# Proteins released by human U937 cells during 7 h of TNF-induced necroptosis compared with untreated cells

U937 is a human myeloid cell line. Cells received TNF together with a Smac mimetic and the pan-caspase inhibitor IDN-6556 (emricasan). With caspases blocked, the cells die by necroptosis, a lytic death that runs through RIPK1, RIPK3 and MLKL and ends in rupture of the plasma membrane. Proteins in the culture supernatant were compared with those from untreated cells at the same time point.

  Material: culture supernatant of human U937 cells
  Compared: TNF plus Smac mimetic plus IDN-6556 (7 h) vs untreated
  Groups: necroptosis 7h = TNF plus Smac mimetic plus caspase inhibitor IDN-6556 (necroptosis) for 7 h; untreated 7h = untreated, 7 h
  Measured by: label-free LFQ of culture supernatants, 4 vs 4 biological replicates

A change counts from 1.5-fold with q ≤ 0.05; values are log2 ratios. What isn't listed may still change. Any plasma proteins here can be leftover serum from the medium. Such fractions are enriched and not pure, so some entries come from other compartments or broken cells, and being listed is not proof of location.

Of 1919 proteins compared, 212 were higher and 155 lower in “necroptosis 7h” than in “untreated 7h”.

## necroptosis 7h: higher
Double-stranded RNA-specific adenosine deaminase (ADAR): +3.9, 4/4 agree; DNA topoisomerase 2-beta (TOP2B): +3.7, 4/4 agree; rRNA 2'-O-methyltransferase fibrillarin (FBL): +3.4, 4/4 agree; TAR DNA-binding protein 43 (TARDBP): +3.0, 4/4 agree; 5'-3' exoribonuclease 2 (XRN2): +3.0, 4/4 agree; Protein RRP5 homolog (PDCD11): +2.9, 4/4 agree; RNA-binding protein 39 (RBM39): +2.6, 4/4 agree; Nucleolar protein 58 (NOP58): +2.4, 4/4 agree; Signal recognition particle 9 kDa protein (SRP9): +2.2, 4/4 agree; E3 SUMO-protein ligase RanBP2 (RANBP2): +2.2, 4/4 agree; Microtubule-actin cross-linking factor 1, isoforms 1/2/3/4/5 (MACF1): +2.2, 4/4 agree.
HIRA-interacting protein 3 (HIRIP3): +2.1, 2/2 agree; Small COPII coat GTPase SAR1A (SAR1A): +2.1, 4/4 agree; Neuroblast differentiation-associated protein AHNAK (AHNAK): +2.0, 4/4 agree; Chromodomain-helicase-DNA-binding protein 4 (CHD4): +2.0, 4/4 agree; Eukaryotic translation initiation factor 4 gamma 2 (EIF4G2): +2.0, 4/4 agree; WD40 repeat-containing protein SMU1 (SMU1): +2.0, 4/4 agree; Dynein light chain 1, cytoplasmic (DYNLL1): +2.0, 4/4 agree; U5 small nuclear ribonucleoprotein 40 kDa protein (SNRNP40): +2.0, 4/4 agree; Cell cycle and apoptosis regulator protein 2 (CCAR2): +1.9, 4/4 agree; Probable ATP-dependent RNA helicase DDX5 (DDX5): +1.9, 4/4 agree; Transcription elongation regulator 1 (TCERG1): +1.9, 4/4 agree.
Serine/arginine-rich splicing factor 10 (SRSF10): +1.9, 3/3 agree; Pre-mRNA-processing-splicing factor 8 (PRPF8): +1.8, 4/4 agree; U5 small nuclear ribonucleoprotein 200 kDa helicase (SNRNP200): +1.8, 4/4 agree; Cell growth-regulating nucleolar protein (LYAR): +1.8, 4/4 agree; RNA-binding protein 26 (RBM26): +1.8, 4/4 agree; Interleukin enhancer-binding factor 2 (ILF2): +1.8, 4/4 agree; Serine/arginine repetitive matrix protein 1 (SRRM1): +1.8, 4/4 agree; DNA topoisomerase 2-alpha (TOP2A): +1.7, 4/4 agree; Translin (TSN): +1.7, 4/4 agree; CUGBP Elav-like family member 2 (CELF2): +1.7, 4/4 agree; Nucleolar RNA helicase 2 (DDX21): +1.6, 4/4 agree.
Sister chromatid cohesion protein PDS5 homolog B (PDS5B): +1.6, 4/4 agree; NHP2-like protein 1 (SNU13): +1.6, 4/4 agree; U2 small nuclear ribonucleoprotein B'' (SNRPB2): +1.6, 4/4 agree; Heterogeneous nuclear ribonucleoprotein A3 (HNRNPA3): +1.6, 4/4 agree; Nucleolar and coiled-body phosphoprotein 1 (NOLC1): +1.6, 4/4 agree; Transformer-2 protein homolog beta (TRA2B): +1.6, 4/4 agree; DNA-directed RNA polymerases I, II, and III subunit RPABC3 (POLR2H): +1.6, 4/4 agree; Serine/arginine-rich splicing factor 7 (SRSF7): +1.6, 4/4 agree; Histone deacetylase 2 (HDAC2): +1.6, 4/4 agree; Small ribosomal subunit protein uS15 (RPS13): +1.6, 4/4 agree; Pre-mRNA-processing factor 19 (PRPF19): +1.6, 4/4 agree.
Replication factor C subunit 2 (RFC2): +1.6, 3/3 agree; Splicing factor 3B subunit 1 (SF3B1): +1.5, 4/4 agree; Eukaryotic translation initiation factor 3 subunit M (EIF3M): +1.5, 4/4 agree; Metastasis-associated protein MTA2 (MTA2): +1.5, 4/4 agree; RNA cytidine acetyltransferase (NAT10): +1.5, 4/4 agree; G2/mitotic-specific cyclin-B1 (CCNB1): +1.5, 4/4 agree; Pescadillo homolog (PES1): +1.5, 4/4 agree; Eukaryotic translation elongation factor 1 epsilon-1 (EEF1E1): +1.4, 4/4 agree; Matrin-3 (MATR3): +1.4, 4/4 agree; Nucleolar protein 56 (NOP56): +1.4, 4/4 agree; ATP-dependent RNA helicase A (DHX9): +1.4, 4/4 agree.
Nucleoprotein TPR (TPR): +1.4, 4/4 agree; Cleavage and polyadenylation specificity factor subunit 7 (CPSF7): +1.4, 4/4 agree; Apoptotic chromatin condensation inducer in the nucleus (ACIN1): +1.4, 4/4 agree; Heterogeneous nuclear ribonucleoprotein H (HNRNPH1): +1.4, 4/4 agree; Vesicle-associated membrane protein-associated protein A (VAPA): +1.4, 4/4 agree; Cleavage and polyadenylation specificity factor subunit 6 (CPSF6): +1.4, 4/4 agree; PC4 and SFRS1-interacting protein (PSIP1): +1.4, 4/4 agree; Ubiquitin recognition factor in ER-associated degradation protein 1 (UFD1): +1.4, 4/4 agree; High mobility group protein B1 (HMGB1/HMGB1P1): +1.4, 4/4 agree; Ras-related protein Rab-14 (RAB14): +1.4, 4/4 agree; Non-POU domain-containing octamer-binding protein (NONO): +1.4, 4/4 agree.
RNA-binding protein 14 (RBM14): +1.4, 4/4 agree; Pre-mRNA-processing factor 40 homolog A (PRPF40A): +1.4, 4/4 agree; RNA helicase aquarius (AQR): +1.4, 4/4 agree; Pseudouridylate synthase 1 homolog (PUS1): +1.4, 3/3 agree; SWI/SNF-related matrix-associated actin-dependent regulator of chromatin subfamily A member 5 (SMARCA5): +1.3, 4/4 agree; Lamin-B2 (LMNB2): +1.3, 4/4 agree; Leucine-rich repeat-containing protein 59 (LRRC59): +1.3, 4/4 agree; Splicing factor 3A subunit 3 (SF3A3): +1.3, 4/4 agree; 116 kDa U5 small nuclear ribonucleoprotein component (EFTUD2): +1.3, 4/4 agree; Stomatin (STOM): +1.3, 4/4 agree; Casein kinase II subunit alpha (CSNK2A1/CSNK2A3): +1.3, 4/4 agree.
AT-rich interactive domain-containing protein 1A (ARID1A): +1.3, 4/4 agree; Cytoplasmic dynein 1 heavy chain 1 (DYNC1H1): +1.3, 4/4 agree; General transcription factor IIF subunit 1 (GTF2F1): +1.3, 4/4 agree; Rab3 GTPase-activating protein non-catalytic subunit (RAB3GAP2): +1.3, 4/4 agree; DNA-dependent protein kinase catalytic subunit (PRKDC): +1.3, 4/4 agree; Dynamin-2 (DNM2): +1.3, 4/4 agree; Nuclear mitotic apparatus protein 1 (NUMA1): +1.3, 4/4 agree; Splicing factor, proline- and glutamine-rich (SFPQ): +1.3, 4/4 agree; Cytoskeleton-associated protein 5 (CKAP5): +1.3, 4/4 agree; Cleavage and polyadenylation specificity factor subunit 5 (NUDT21): +1.2, 4/4 agree; Probable ATP-dependent RNA helicase DDX17 (DDX17): +1.2, 4/4 agree.
Serrate RNA effector molecule homolog (SRRT): +1.2, 4/4 agree; Interferon regulatory factor 2-binding protein 2 (IRF2BP2): +1.2, 4/4 agree; SWI/SNF complex subunit SMARCC1 (SMARCC1): +1.2, 4/4 agree; RNA-binding protein Raly (RALY): +1.2, 4/4 agree; Small nuclear ribonucleoprotein F (SNRPF): +1.2, 4/4 agree; U1 small nuclear ribonucleoprotein 70 kDa (SNRNP70): +1.2, 4/4 agree; Polypyrimidine tract-binding protein 1 (PTBP1): +1.2, 4/4 agree; Transformer-2 protein homolog alpha (TRA2A): +1.2, 4/4 agree; High mobility group protein B2 (HMGB2): +1.1, 4/4 agree; ATP-dependent RNA helicase DDX1 (DDX1): +1.1, 4/4 agree; Signal recognition particle subunit SRP72 (SRP72): +1.1, 4/4 agree.
Transferrin receptor protein 1 (TFRC): +1.1, 4/4 agree; Ras-related protein Rab-2A (RAB2A/RAB2B): +1.1, 4/4 agree; Importin-7 (IPO7): +1.1, 4/4 agree; Eukaryotic initiation factor 4A-III (EIF4A3): +1.1, 4/4 agree; U1 small nuclear ribonucleoprotein A (SNRPA): +1.1, 4/4 agree; Serine/arginine-rich splicing factor 2 (SRSF2): +1.1, 4/4 agree; RNA-binding motif protein, X chromosome (RBMX/RBMXL1): +1.1, 4/4 agree; Coatomer subunit gamma-1 (COPG1): +1.1, 4/4 agree; Rho guanine nucleotide exchange factor 1 (ARHGEF1): +1.1, 4/4 agree; Heterogeneous nuclear ribonucleoprotein M (HNRNPM): +1.1, 4/4 agree; DnaJ homolog subfamily A member 1 (DNAJA1): +1.1, 4/4 agree.
Structural maintenance of chromosomes protein 1A (SMC1A): +1.1, 4/4 agree; Spectrin alpha chain, non-erythrocytic 1 (SPTAN1): +1.1, 4/4 agree; Condensin complex subunit 1 (NCAPD2): +1.1, 4/4 agree; KH domain-containing, RNA-binding, signal transduction-associated protein 1 (KHDRBS1): +1.1, 4/4 agree; FACT complex subunit SSRP1 (SSRP1): +1.1, 4/4 agree; ELAV-like protein 1 (ELAVL1): +1.1, 4/4 agree; Lamin-B1 (LMNB1): +1.1, 4/4 agree; Heterogeneous nuclear ribonucleoprotein U-like protein 1 (HNRNPUL1): +1.1, 4/4 agree; Guanine nucleotide-binding protein-like 3 (GNL3): +1.1, 4/4 agree; Bcl-2-associated transcription factor 1 (BCLAF1): +1.1, 4/4 agree; Vimentin (VIM): +1.1, 4/4 agree.
ADP-ribosylation factor 3 (ARF3/ARF1): +1.0, 4/4 agree; Calcium-binding protein 39 (CAB39): +1.0, 4/4 agree; Coatomer subunit beta (COPB1): +1.0, 4/4 agree; ATP-binding cassette sub-family F member 2 (ABCF2): +1.0, 4/4 agree; Transcription elongation factor SPT5 (SUPT5H): +1.0, 4/4 agree; Scaffold attachment factor B1 (SAFB): +1.0, 4/4 agree; Interleukin enhancer-binding factor 3 (ILF3): +1.0, 4/4 agree; DNA replication licensing factor MCM5 (MCM5): +1.0, 4/4 agree; Heterogeneous nuclear ribonucleoprotein L (HNRNPL): +1.0, 4/4 agree; Poly [ADP-ribose] polymerase 1 (PARP1): +1.0, 4/4 agree; Serine/arginine-rich splicing factor 3 (SRSF3): +1.0, 4/4 agree.
Protein transport protein Sec31A (SEC31A): +0.9, 4/4 agree; Far upstream element-binding protein 2 (KHSRP): +0.9, 4/4 agree; Lymphocyte cytosolic protein 2 (LCP2): +0.9, 4/4 agree; RNA transcription, translation and transport factor protein (RTRAF): +0.9, 4/4 agree; Cullin-4A (CUL4A): +0.9, 4/4 agree; E3 ubiquitin-protein ligase UHRF1 (UHRF1): +0.9, 4/4 agree; Heterogeneous nuclear ribonucleoprotein F (HNRNPF): +0.9, 4/4 agree; Chromobox protein homolog 5 (CBX5): +0.9, 4/4 agree; Rho GTPase-activating protein 17 (ARHGAP17): +0.9, 4/4 agree; Cleavage stimulation factor subunit 2 (CSTF2/CSTF2T): +0.9, 4/4 agree; FACT complex subunit SPT16 (SUPT16H): +0.9, 4/4 agree.
Heterogeneous nuclear ribonucleoproteins A2/B1 (HNRNPA2B1): +0.9, 4/4 agree; Lamina-associated polypeptide 2, isoform alpha (TMPO): +0.9, 4/4 agree; Spectrin beta chain, non-erythrocytic 1 (SPTBN1): +0.8, 4/4 agree; U2 small nuclear ribonucleoprotein A' (SNRPA1): +0.8, 4/4 agree; ATP-dependent RNA helicase DDX3X (DDX3X/DDX3Y): +0.8, 4/4 agree; ATP-dependent DNA helicase Q1 (RECQL): +0.8, 4/4 agree; Splicing factor 3B subunit 2 (SF3B2): +0.8, 4/4 agree; Inosine-5'-monophosphate dehydrogenase 2 (IMPDH2): +0.8, 4/4 agree; Methionine aminopeptidase 2 (METAP2): +0.8, 4/4 agree; 28S rRNA (cytosine(4447)-C(5))-methyltransferase (NOP2): +0.8, 4/4 agree; Myeloid cell nuclear differentiation antigen (MNDA): +0.8, 4/4 agree.
Flap endonuclease 1 (FEN1): +0.8, 4/4 agree; Heterogeneous nuclear ribonucleoprotein D0 (HNRNPD): +0.8, 4/4 agree; Heterogeneous nuclear ribonucleoprotein U (HNRNPU): +0.8, 4/4 agree; Myosin regulatory light chain 12B (MYL12B/MYL12A/MYL9): +0.8, 4/4 agree; Voltage-gated potassium channel subunit beta-2 (KCNAB2): +0.8, 4/4 agree; Plectin (PLEC): +0.8, 4/4 agree; ATP-dependent RNA helicase DHX15 (DHX15): +0.8, 4/4 agree; Small nuclear ribonucleoprotein Sm D1 (SNRPD1): +0.8, 4/4 agree; Isoleucine--tRNA ligase, cytoplasmic (IARS1): +0.8, 4/4 agree; Importin subunit beta-1 (KPNB1): +0.7, 4/4 agree; Enhancer of rudimentary homolog (ERH): +0.7, 4/4 agree.
Heterogeneous nuclear ribonucleoprotein R (HNRNPR): +0.7, 4/4 agree; Splicing factor 3B subunit 3 (SF3B3): +0.7, 4/4 agree; Nucleophosmin (NPM1): +0.7, 4/4 agree; Heterogeneous nuclear ribonucleoproteins C1/C2 (HNRNPC): +0.7, 4/4 agree; Host cell factor 1 (HCFC1): +0.7, 4/4 agree; Casein kinase II subunit beta (CSNK2B): +0.7, 4/4 agree; Heterogeneous nuclear ribonucleoprotein K (HNRNPK): +0.7, 4/4 agree; Eukaryotic translation initiation factor 4 gamma 1 (EIF4G1): +0.7, 4/4 agree; X-ray repair cross-complementing protein 5 (XRCC5): +0.7, 4/4 agree; DNA replication licensing factor MCM4 (MCM4): +0.6, 4/4 agree; Caprin-1 (CAPRIN1): +0.6, 4/4 agree.
RNA-splicing ligase RtcB homolog (RTCB): +0.6, 4/4 agree; Clathrin heavy chain 1 (CLTC): +0.6, 4/4 agree.

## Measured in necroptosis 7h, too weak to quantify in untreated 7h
Ribosomal RNA small subunit methyltransferase NEP1 (EMG1): 4/4 replicates; Ribonucleoprotein PTB-binding 1 (RAVER1): 4/4 replicates; WD repeat-containing protein 36 (WDR36): 4/4 replicates; Tyrosine-protein kinase BAZ1B (BAZ1B): 4/4 replicates; Ubiquilin-4 (UBQLN4): 4/4 replicates; ATP-dependent RNA helicase DDX42 (DDX42): 4/4 replicates; HEAT repeat-containing protein 1 (HEATR1): 4/4 replicates; 55 kDa erythrocyte membrane protein (MPP1): 4/4 replicates; Replication factor C subunit 4 (RFC4): 4/4 replicates; Probable ATP-dependent RNA helicase DDX27 (DDX27): 4/4 replicates; Anaphase-promoting complex subunit 7 (ANAPC7): 4/4 replicates; Nuclear pore glycoprotein p62 (NUP62): 4/4 replicates; Signal recognition particle receptor subunit alpha (SRPRA): 4/4 replicates; DNA repair protein XRCC1 (XRCC1): 4/4 replicates; U3 small nucleolar ribonucleoprotein protein MPP10 (MPHOSPH10): 4/4 replicates; THO complex subunit 5 (THOC5): 4/4 replicates; Nucleolar complex protein 4 homolog (NOC4L): 4/4 replicates; Cytokine-like nuclear factor N-PAC (GLYR1): 4/4 replicates; Protein unc-13 homolog D (UNC13D): 4/4 replicates; Signal transducing adapter molecule 2 (STAM2): 4/4 replicates; Replication factor C subunit 3 (RFC3): 4/4 replicates; Exportin-4 (XPO4): 4/4 replicates; U4/U6 small nuclear ribonucleoprotein Prp31 (PRPF31): 4/4 replicates; Ras-related GTP-binding protein C (RRAGC/RRAGD): 4/4 replicates; Probable rRNA-processing protein EBP2 (EBNA1BP2): 4/4 replicates; Protein VAC14 homolog (VAC14): 4/4 replicates; Nucleolar transcription factor 1 (UBTF): 4/4 replicates; Cohesin subunit SA-2 (STAG2): 4/4 replicates; Probable ATP-dependent RNA helicase DDX47 (DDX47): 4/4 replicates; Metastasis-associated protein MTA1 (MTA1): 4/4 replicates.
WD repeat-containing protein 3 (WDR3): 4/4 replicates; U3 small nucleolar RNA-associated protein 6 homolog (UTP6): 4/4 replicates; Ras-related GTP-binding protein A (RRAGA/RRAGB): 4/4 replicates; Ribosomal protein uL30-like (RPL7L1): 4/4 replicates.

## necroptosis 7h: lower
Nucleobindin-1 (NUCB1): -6.0, 4/4 agree; Calsyntenin-1 (CLSTN1): -5.5, 3/3 agree; C-type lectin domain family 11 member A (CLEC11A): -4.8, 4/4 agree; Sulfhydryl oxidase 1 (QSOX1): -4.4, 4/4 agree; Insulin-like growth factor-binding protein 2 (IGFBP2): -4.3, 2/2 agree; Leucine-rich alpha-2-glycoprotein (LRG1): -4.3, 3/3 agree; Insulin-like growth factor-binding protein 7 (IGFBP7): -4.1, 3/3 agree; Complement factor D (CFD): -4.0, 3/3 agree; Cystatin-F (CST7): -3.9, 3/3 agree; Serglycin (SRGN): -3.6, 4/4 agree; Cystatin-C (CST3): -3.5, 4/4 agree; EMILIN-2 (EMILIN2): -3.5, 4/4 agree; Azurocidin (AZU1): -3.4, 2/2 agree; Annexin A5 (ANXA5): -3.4, 4/4 agree; Amyloid beta precursor like protein 2 (APLP2): -3.4, 4/4 agree; Tryptase alpha/beta-1 (TPSAB1/TPSB2): -3.3, 4/4 agree.
Amyloid-beta precursor protein (APP): -3.2, 4/4 agree; Beta-2-microglobulin (B2M): -3.1, 4/4 agree; Lysozyme C (LYZ): -3.1, 4/4 agree; Resistin (RETN): -2.9, 2/2 agree; Ganglioside GM2 activator (GM2A): -2.9, 2/2 agree; Histone H2B type 1-K (H2BC12/H2BC4/H2BC12L): -2.8, 4/4 agree; Extracellular matrix protein 1 (ECM1): -2.7, 3/3 agree; Annexin A1 (ANXA1): -2.7, 4/4 agree; Histone H2A type 2-A (H2AC18/H2AC20): -2.7, 4/4 agree; Nucleobindin-2 (NUCB2): -2.7, 4/4 agree; Cathepsin B (CTSB): -2.6, 4/4 agree; Small ribosomal subunit protein eS25 (RPS25): -2.6, 4/4 agree; 45 kDa calcium-binding protein (SDF4): -2.5, 4/4 agree; Histone H4 (H4C1): -2.4, 4/4 agree; Aminoacylase-1 (ACY1): -2.4, 4/4 agree; Large ribosomal subunit protein eL29 (RPL29): -2.4, 4/4 agree.
ATP synthase F(1) complex subunit beta, mitochondrial (ATP5F1B): -2.3, 4/4 agree; Progranulin (GRN): -2.2, 4/4 agree; NudC domain-containing protein 3 (NUDCD3): -2.2, 2/2 agree; Leukocyte elastase inhibitor (SERPINB1): -2.1, 4/4 agree; ATP synthase F(1) complex subunit alpha, mitochondrial (ATP5F1A): -2.1, 4/4 agree; Large ribosomal subunit protein uL29 (RPL35): -2.1, 4/4 agree; Large ribosomal subunit protein eL34 (RPL34): -2.0, 4/4 agree; Large ribosomal subunit protein eL19 (RPL19): -2.0, 4/4 agree; Small ribosomal subunit protein uS19 (RPS15): -2.0, 4/4 agree; Dystroglycan 1 (DAG1): -1.9, 3/3 agree; Histone H1.5 (H1-5): -1.9, 4/4 agree; Single-stranded DNA-binding protein, mitochondrial (SSBP1): -1.9, 4/4 agree; Sorting nexin-12 (SNX12): -1.9, 4/4 agree; Poliovirus receptor (PVR): -1.9, 2/2 agree; Sorcin (SRI): -1.9, 2/2 agree; Serine hydroxymethyltransferase, mitochondrial (SHMT2): -1.9, 4/4 agree.
Histone H3.3 (H3-3A): -1.8, 4/4 agree; Histone H2A.Z (H2AZ1/H2AZ2): -1.8, 4/4 agree; Leukocyte-associated immunoglobulin-like receptor 1 (LAIR1): -1.8, 4/4 agree; 10 kDa heat shock protein, mitochondrial (HSPE1): -1.8, 4/4 agree; Large ribosomal subunit protein eL24 (RPL24): -1.8, 4/4 agree; B-cell receptor-associated protein 31 (BCAP31): -1.7, 4/4 agree; Serpin B6 (SERPINB6): -1.7, 4/4 agree; EF-hand domain-containing protein D2 (EFHD2): -1.7, 4/4 agree; Glutamate dehydrogenase 1, mitochondrial (GLUD1): -1.7, 4/4 agree; Cathepsin Z (CTSZ): -1.6, 4/4 agree; Protein phosphatase 1 regulatory subunit 14B (PPP1R14B): -1.6, 3/3 agree; Palmitoyl-protein thioesterase 1 (PPT1): -1.6, 2/2 agree; Dihydrolipoyl dehydrogenase, mitochondrial (DLD): -1.6, 4/4 agree; Histone H1.3 (H1-3): -1.6, 4/4 agree; Caspase-3 (CASP3): -1.5, 4/4 agree; Neutrophil elastase (ELANE): -1.5, 4/4 agree.
Retinoid-inducible serine carboxypeptidase (SCPEP1): -1.5, 2/2 agree; Inorganic pyrophosphatase 2, mitochondrial (PPA2): -1.5, 4/4 agree; Copine-1 (CPNE1): -1.4, 4/4 agree; Core histone macro-H2A.1 (MACROH2A1): -1.4, 4/4 agree; Hydroxymethylglutaryl-CoA synthase, cytoplasmic (HMGCS1): -1.4, 4/4 agree; Histone H1.10 (H1-10): -1.4, 3/3 agree; Large ribosomal subunit protein eL36 (RPL36): -1.4, 4/4 agree; N-acylglucosamine 2-epimerase (RENBP): -1.4, 4/4 agree; Coactosin-like protein (COTL1): -1.3, 4/4 agree; Prefoldin subunit 5 (PFDN5): -1.3, 4/4 agree; Pyridoxal phosphate homeostasis protein (PLPBP): -1.3, 4/4 agree; Large ribosomal subunit protein eL13 (RPL13): -1.3, 4/4 agree; Partner of Y14 and mago (PYM1): -1.3, 4/4 agree; Prefoldin subunit 3 (VBP1): -1.3, 3/3 agree; Annexin A2 (ANXA2/ANXA2P2): -1.3, 4/4 agree; Argininosuccinate lyase (ASL): -1.3, 4/4 agree.
Lactoylglutathione lyase (GLO1): -1.3, 4/4 agree; Ubiquitin-like protein 5 (UBL5): -1.2, 4/4 agree; Cytochrome c (CYCS): -1.2, 4/4 agree; Tyrosine-protein phosphatase non-receptor type substrate 1 (SIRPA): -1.2, 4/4 agree; Hydroxyacylglutathione hydrolase, mitochondrial (HAGH): -1.2, 4/4 agree; Heterochromatin protein 1-binding protein 3 (HP1BP3): -1.2, 4/4 agree; Coiled-coil domain-containing protein 124 (CCDC124): -1.1, 4/4 agree; Catalase (CAT): -1.1, 4/4 agree; WD repeat-containing protein 1 (WDR1): -1.1, 4/4 agree; Glutathione reductase, mitochondrial (GSR): -1.1, 4/4 agree; Proteasome subunit alpha type-3 (PSMA3): -1.1, 4/4 agree; Dipeptidyl peptidase 3 (DPP3): -1.1, 4/4 agree; RNA-binding protein RO60 (RO60): -1.1, 4/4 agree; Large ribosomal subunit protein uL2 (RPL8): -1.1, 4/4 agree; Platelet-activating factor acetylhydrolase IB subunit alpha1 (PAFAH1B3): -1.1, 4/4 agree; Thymidylate kinase (DTYMK): -1.1, 4/4 agree.
Large ribosomal subunit protein uL24 (RPL26): -1.1, 4/4 agree; N-acetyltaurine hydrolase (PTER): -1.1, 4/4 agree; Large ribosomal subunit protein eL20 (RPL18A): -1.0, 4/4 agree; Phosphoserine aminotransferase (PSAT1): -1.0, 4/4 agree; Electron transfer flavoprotein subunit beta (ETFB): -1.0, 4/4 agree; Proteasome subunit alpha type-7 (PSMA7): -1.0, 4/4 agree; Aconitate hydratase, mitochondrial (ACO2): -1.0, 4/4 agree; Malate dehydrogenase, mitochondrial (MDH2): -1.0, 4/4 agree; Charged multivesicular body protein 4b (CHMP4B): -1.0, 4/4 agree; Small ribosomal subunit protein eS26 (RPS26/RPS26P11): -1.0, 4/4 agree; Acyl-protein thioesterase 2 (LYPLA2): -1.0, 4/4 agree; Malate dehydrogenase, cytoplasmic (MDH1): -1.0, 4/4 agree; Cathepsin G (CTSG): -1.0, 4/4 agree; Thymosin beta-4 (TMSB4X): -1.0, 4/4 agree; Deoxyhypusine synthase (DHPS): -1.0, 4/4 agree; Bystin (BYSL): -0.9, 4/4 agree.
Heme-binding protein 2 (HEBP2): -0.9, 4/4 agree; Zinc finger protein ZPR1 (ZPR1): -0.9, 4/4 agree; Prefoldin subunit 2 (PFDN2): -0.9, 4/4 agree; Nuclear autoantigenic sperm protein (NASP): -0.9, 4/4 agree; UMP-CMP kinase (CMPK1): -0.9, 4/4 agree; dCTP pyrophosphatase 1 (DCTPP1): -0.9, 4/4 agree; Inosine triphosphate pyrophosphatase (ITPA): -0.9, 4/4 agree; Fructose-bisphosphate aldolase C (ALDOC): -0.9, 4/4 agree; Hypoxanthine-guanine phosphoribosyltransferase (HPRT1): -0.9, 4/4 agree; Large ribosomal subunit protein uL3 (RPL3): -0.9, 4/4 agree; Cytosol aminopeptidase (LAP3): -0.8, 4/4 agree; Glyoxalase domain-containing protein 4 (GLOD4): -0.8, 4/4 agree; Phosphatidylethanolamine-binding protein 1 (PEBP1): -0.8, 4/4 agree; Stathmin (STMN1): -0.8, 4/4 agree; UV excision repair protein RAD23 homolog A (RAD23A): -0.8, 4/4 agree; Proteasome subunit alpha type-6 (PSMA6): -0.8, 4/4 agree.
Myotrophin (MTPN): -0.8, 4/4 agree; Protein CDV3 homolog (CDV3): -0.8, 4/4 agree; Prefoldin subunit 1 (PFDN1): -0.8, 4/4 agree; Cofilin-1 (CFL1): -0.8, 4/4 agree; Glia maturation factor gamma (GMFG): -0.8, 4/4 agree; Zinc finger protein 428 (ZNF428): -0.8, 4/4 agree; Glutaredoxin-1 (GLRX): -0.8, 4/4 agree; Small ribosomal subunit protein uS5 (RPS2): -0.8, 4/4 agree; Amidophosphoribosyltransferase (PPAT): -0.8, 4/4 agree; Histidine--tRNA ligase, cytoplasmic (HARS1): -0.8, 4/4 agree; Dipeptidyl peptidase 9 (DPP9): -0.8, 4/4 agree; Purine nucleoside phosphorylase (PNP): -0.7, 4/4 agree; Insulin-degrading enzyme (IDE): -0.7, 4/4 agree; Deoxyuridine 5'-triphosphate nucleotidohydrolase, mitochondrial (DUT): -0.7, 4/4 agree; Farnesyl pyrophosphate synthase (FDPS): -0.7, 4/4 agree; Fructose-bisphosphate aldolase A (ALDOA): -0.6, 4/4 agree.
Nuclear migration protein nudC (NUDC): -0.6, 4/4 agree; Ubiquitin-conjugating enzyme E2 K (UBE2K): -0.6, 4/4 agree; Triosephosphate isomerase (TPI1): -0.6, 4/4 agree.

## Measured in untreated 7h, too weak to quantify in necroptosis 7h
Integral membrane protein 2B (ITM2B): 4/4 replicates; 72 kDa type IV collagenase (MMP2): 4/4 replicates; Clusterin (CLU): 4/4 replicates; CCN family member 3 (CCN3): 4/4 replicates; Low affinity immunoglobulin epsilon Fc receptor (FCER2): 4/4 replicates; Insulin-like growth factor-binding protein 4 (IGFBP4): 4/4 replicates; Quinone oxidoreductase-like protein 1 (CRYZL1): 4/4 replicates; Hexokinase-1 (HK1): 4/4 replicates.

The proteins that rise are mostly nuclear and nucleolar RNA-processing factors, such as ADAR, fibrillarin, NOP58, TDP-43, XRN2 and U5 snRNP components. This is what would be expected if cell contents leak out through a ruptured membrane. Proteins that are normally secreted or stored in granules fall sharply, including nucleobindin-1, IGF-binding proteins, cystatins, serglycin, lysozyme and azurocidin. Histones are also lower here than in untreated supernatants.